atic – Bifunctional purine biosynthesis protein ATIC in Xenopus tropicalis [F7A8Y7]

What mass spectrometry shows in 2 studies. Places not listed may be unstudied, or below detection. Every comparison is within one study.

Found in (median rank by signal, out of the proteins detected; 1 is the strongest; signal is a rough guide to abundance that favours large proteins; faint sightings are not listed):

embryo | rank 28 of 1900 (1 study)
back skin | rank 390 of 2100 (1 study)
toe tip with claw | rank 450 of 2100 (1 study)
toe tip | rank 510 of 2300 (1 study)